Plasmodium falciparum Uncharacterized protein (PF3D7_0319900)

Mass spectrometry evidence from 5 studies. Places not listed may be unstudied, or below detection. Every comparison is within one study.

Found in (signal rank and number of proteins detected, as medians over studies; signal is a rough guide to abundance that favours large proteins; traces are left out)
* stage V gametocytes | no. 600 of 2300 (1 study)
* cultured cells | no. 1100 of 3800 (2 studies, 650 to 1600)
* asexual blood stage (Plasmodium falciparum with Homo sapiens) | no. 1700 of 5900 (1 study)
* gametocytes | no. 3200 of 4700 (1 study)

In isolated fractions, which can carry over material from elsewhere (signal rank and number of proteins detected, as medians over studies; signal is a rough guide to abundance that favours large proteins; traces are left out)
* gametocytes, 45-60% sucrose fraction | no. 470 of 1700 (1 study)